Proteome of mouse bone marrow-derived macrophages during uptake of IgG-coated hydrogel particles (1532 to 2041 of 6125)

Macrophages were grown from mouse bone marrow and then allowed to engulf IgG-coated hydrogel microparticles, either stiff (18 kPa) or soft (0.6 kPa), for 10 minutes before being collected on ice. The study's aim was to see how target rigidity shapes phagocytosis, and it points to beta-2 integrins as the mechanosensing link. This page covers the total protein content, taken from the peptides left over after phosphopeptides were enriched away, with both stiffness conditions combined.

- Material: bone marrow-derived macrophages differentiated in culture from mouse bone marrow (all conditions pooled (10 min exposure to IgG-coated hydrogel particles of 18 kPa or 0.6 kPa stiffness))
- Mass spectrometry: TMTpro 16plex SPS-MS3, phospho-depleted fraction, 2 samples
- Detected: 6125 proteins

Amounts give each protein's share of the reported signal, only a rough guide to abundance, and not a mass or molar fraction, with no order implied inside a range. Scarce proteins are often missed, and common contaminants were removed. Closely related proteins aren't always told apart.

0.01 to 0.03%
1190005F20Rik; 4632428N05Rik; 9930111J21Rik2; Aacs; Abcb1b; Abcc3; Acads; Acbd3; Aco1; Acox1; Actr10; Adam17; Adam9; Afg3l2; Aimp2; Akap10; Akap9; Alg5; Alyref; Amdhd2; Ankhd1; Ankle2; Ano6; Ap1m1; Ap3m1.
Apip; Apool; Aqr; Arfgap1; Arfgap2; Arfgap3; Arfgef1; Arhgap12; Arhgap30; Armc10; Armc8; Armt1; Arpc3; Arrb1; Atad1; Atg3; Atp2b4; Atp5o; Bag1; Bag6; Baiap2; Bltp3b; Bop1; Bpnt1; Brcc3.
Brd4; Bysl; C1qbp; Cbl; Cbr1; Ccdc25; Ccdc88a; Ccdc88b; Cd109; Cd14; Cd151; Cd300a; Cd300ld3; Cd47; Cd63; Cd72; Cdc16; Cdk18; Cdk2; Chd1; Chd8; Chordc1; Cip2a; Clcc1; Cln5.
Clptm1; Clpx; Cnot3; Cnpy2; Cnpy3; Cog4; Cog6; Cog7; Cops6; Coro1b; Coro2a; Cox7c; Cpne2; Cpsf6; Cr1l; Creld1; Creld2; Crip1; Csnk1a1; Csnk2a1; Csnk2a2; Cspg4; Cstf3; Ctbp2; Ctnnbl1.
Ctsc; Ctsh; Ctsl; Cul2; Cul4a; Cyth4; D19Bwg1357e; Dck; Dctn3; Dcun1d1; Ddx18; Dhrs1; Dhrs7b; Dhx29; Dhx30; Dhx36; Dis3l2; Dlgap5; Dnajb1; Dnajb4; Dock1; Dock4; Dpp7; Dync1li2; Ech1.
Echs1; Efl1; Eif3j2; Eif3m; Eif4e; Eif4g3; Eloa; Eloc; Elovl1; Emc3; Eml2; Enpp1; Epb4.1; Epb4.1l1; Ercc6l; Esyt2; Exoc6b; Exosc10; Exosc7; Faf1; Fam111a; Fam3c; Fam98b; Flot1; Fmn1.
Fndc3b; Fubp3; Fus; Gaa; Gabarapl2; Gatad2a; Gatd3; Gbp3; Gclm; Gga2; Gla; Glo1; Gm2a; Gm7324; Gmpr2; Gna13; Golga5; Gpd1l; Gphn; Gsk3b; Gss; Gtf2e2; Gtf3c4; Gyg; Gys1.
H2az2; Hadh; Heatr3; Heatr6; Hectd3; Hist1h3d; Hmbs; Hmga1; Hmgb1; Hmgb2; Hmgn5; Hnrnpa0; Hnrnpdl; Hook3; Hp1bp3; Hpse; Hs1bp3; Hspa4l; Htt; Ifi211; Ifit2; Ikbkb; Il16; Ilkap; Impdh1.
Ints1; Ints3; Ints5; Irak4; Irgm1; Itch; Itpa; Kdm1a; Kif23; Kif3b; Klhdc4; Kpna6; Lactb; Lamp2; Larp7; Lgals8; Lman1; Lsm2; Ly9; M6pr; Madd; Man2b2; Manba; Mapre2; Mat2a.
Mat2b; Mcmbp; Me2; Metap1; Mia2; Micall2; Mindy1; Mindy3; Mkl2; Mndal; Mob1b; Mogs; Mrpl12; Mrps22; Msh2; Mthfd2; Mtm1; Mycbp2; Myef2; Naa10; Naip2; Naxd; Ncapd3; Nck1; Ncln.
Ncstn; Ndrg3; Ndufa8; Nelfb; Nhlrc2; Nipbl; Nmi; Noc2l; Nolc1; Npc1; Nqo2; Nt5dc2; Nudt5; Nup188; Nup210; Nup62; Nup88; Ogfr; Osbpl11; Osbpl1a; Osbpl9; Otud4; Oxsr1; Pabpc4; Paip1.
Pals2; Parvb; Paxbp1; Pcca; Pdcd10; Pdcl3; Pde12; Pdha1; Pdlim5; Pdpk1; Pdxk; Pebp1; Pelo; Pepd; Pes1; Pfas; Pfdn2; Pfdn6; Pgls; Pi4k2a; Pigs; Pik3c3; Pikfyve; Pin4; Pla2g4a.
Pld3; Plekhm1; Plekho1; Plin2; Pmpcb; Pnpt1; Polb; Poldip3; Polr1a; Ppip5k2; Ppp1r12c; Ppp1r18; Ppp2cb; Ppp2r5a; Ppp2r5d; Ppp4r1; Prdx2; Prdx4; Prkaa1; Prkaca; Prmt5; Psip1; Psmb4; Psmd5; Psmd8.
Psme4; Pspc1; Pstpip1; Ptcd3; Ptpa; Ptpra; Ptpre; Pura; Pus10; Pxk; Qdpr; Qki; Rab1b; Rab35; Rab3d; Rab3il1; Rab6a; Rab8a; Rabggta; Rabl3; Ralgapa2; Ranbp3; Raver1; Rbbp4; Rbm15.
Rbm25; Rbm7; Rfc2; Rgs14; Rheb; Ripk3; Rnaseh2b; Rngtt; Rpl15; Rpl17; Rpl22; Rpl24; Rpl26; Rpl32; Rpl34; Rplp2; Rprd2; Rps13; Rps14; Rps15; Rps20; Rps24; Rps6ka5; Rtf1; Rtf2.
Rtn3; Rufy3; Rwdd1; S100a9; Safb2; Samm50; Sart3; Sbno1; Scarb2; Scrib; Scyl2; Sdf2l1; Sdhc; Sec23a; Sec24c; Sec62; Seh1l; Selenbp1; Septin11; Serpinb9; Sh3glb1; Sh3glb2; Skic2; Skic3; Slc12a7.
Slc25a12; Slc25a22; Slc25a5; Slc38a10; Slc4a7; Slc7a8; Smarcc1; Smg1; Smndc1; Smpdl3a; Sms; Snrnp40; Snrpa; Snx12; Snx27; Snx30; Sord; Sqor; Srm; Srprb; Srsf11; Srsf6; Srsf9; Ssr1; Stam.
Stat6; Stk38; Stx12; Stx7; Sub1; Sumo3; Syne3; Synrg; Taok1; Tax1bp1; Tbc1d13; Tbc1d2; Tbcb; Tbce; Tbk1; Tbl1x; Tbl3; Tcf25; Tcirg1; Tecpr1; Tex264; Tfe3; Tgfb1; Thoc3; Thoc5.
Thumpd3; Timm44; Tm9sf2; Tm9sf3; Tmed5; Tmem120a; Tmem43; Tmem87a; Tmf1; Tmx1; Tnpo2; Tollip; Tom1; Tor3a; Tpd52l2; Tpmt; Tra2b; Trim32; Trim33; Trip4; Trmt2a; Trnt1; Ttf2; Tuba1a; Txlna.
Uba3; Ubr5; Ugt1a7; Unc45a; Upf2; Uqcrc2; Utp14a; Utp4; Vapa; Vapb; Vasp; Vps13a; Vps33b; Vps36; Vps45; Vps53; Vta1; Vwa8; Wasf2; Wdfy3; Wdhd1; Wdr26; Wdr36; Wdr37; Wdr5.
Wls; Ylpm1; Ythdf2; Zc3h14; Zc3h15; Zc3h18; Zdhhc13; Zfr; Zwint; Zyx.